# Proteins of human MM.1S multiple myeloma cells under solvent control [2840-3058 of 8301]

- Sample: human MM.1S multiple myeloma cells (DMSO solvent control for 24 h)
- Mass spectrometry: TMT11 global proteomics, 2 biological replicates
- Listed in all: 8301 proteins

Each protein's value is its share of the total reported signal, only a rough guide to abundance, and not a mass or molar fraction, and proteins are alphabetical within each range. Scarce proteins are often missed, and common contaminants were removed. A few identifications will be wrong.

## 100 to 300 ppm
- ABCB10
- ABCD3
- ABHD12
- AKR7A2
- APOL3
- ARMCX3
- BABAM1
- CAMSAP1
- CCNT1
- CHD7
- COA7
- CRLF3
- DIMT1
- DNAJC21
- DPF3
- DPY19L1
- DPY30
- ELL
- FCHSD2
- GID8
- GMEB1
- GPATCH11
- GUK1
- HCFC2
- KMT2A
- KRIT1
- LCMT1
- RRM domain-containing protein (M0QYT0)
- MPG
- MRRF
- MTG1
- NAV1
- NDUFAF2
- NDUFS8
- NGLY1
- NPC2
- NUDT2
- PDLIM3
- PLRG1
- PREPL
- PSTPIP2
- PTPN2
- RAPGEF1
- RPUSD2
- RRP15
- SMAD2
- SMG8
- SNRPB2
- SORD
- SQSTM1
- SREK1
- STK17B
- STK33
- TMED2
- TONSL
- TSN
- TTF1
- UBR1
- VPS26B
- WAC
- WDR82
- ZC3H13
- ZNF687

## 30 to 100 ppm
- AAMP
- ABHD11
- AGTPBP1
- ANAPC5
- ARID1B
- ASPSCR1
- BCAS2
- BCKDHA
- BECN1
- BSDC1
- BUB1
- C12orf57
- CADM1
- CARD11
- CDK2
- CEP290
- CHTF18
- CLTA
- CLTB
- COX17
- COX5A
- CROCC
- CRYZ
- CSNK1E
- CSTB
- CYP20A1
- CZIB
- DDAH2
- DHX57
- DMAP1
- DNAAF10
- DPP7
- DUS1L
- EEF1E1
- EGLN1
- ERCC5
- ESPL1
- EVI2B
- EXOSC3
- FAHD1
- FLI1
- FOCAD
- GAB1
- GALE
- GALNT3
- GCA
- GLE1
- GOLM1
- GPATCH1
- GPCPD1
- HEBP2
- HM13
- ICAM3
- IDH3G
- IGBP1
- INTS11
- INTS2
- INTS4
- INTS9
- IRAK4
- IRF5
- ITGB5
- ITPR2
- KDM4B
- KMT2D
- KRAS
- LIG4
- LRPAP1
- MBD2
- MCAT
- MCC
- MED15
- MINPP1
- MPHOSPH8
- MPST
- MRM3
- MRPL1
- MRPL58
- MRPS10
- MRPS23
- MTMR1
- NDRG3
- NDUFAB1
- NECAP2
- NFRKB
- NFXL1
- NIPSNAP1
- NOB1
- NUBP2
- OSBPL11
- OTUD4
- OXNAD1
- PDCL3
- PDE5A
- PFDN5
- PHF5A
- PMVK
- PNO1
- POFUT1
- POLB
- POLR1C
- POLR2E
- POLR3C
- PPIF
- PRC1
- PSD4
- PSMF1
- PTEN
- PYM1
- QDPR
- QRSL1
- QTRT2
- RALA
- RBM19
- RBM45
- RBM5
- RECQL5
- REEP5
- RGS14
- RINT1
- RPL29
- RPL36AL
- SAAL1
- SAP18
- SCCPDH
- SCYL3
- SEPHS1
- SH3BGRL3
- SHOC2
- SIRT1
- SLAIN2
- SLC27A2
- SLC44A1
- SMAP1
- STX17
- TAB1
- TACO1
- TDRD7
- TECR
- THOC7
- TIMM50
- TMED9
- TP53BP2
- U2AF1
- UBE2C
- UBR3
- USP10
- VPS52
- WDR7
- WDR76
- WDR81
- WFS1
- WRN
- ZGPAT
- ZMYM2
- ZNF207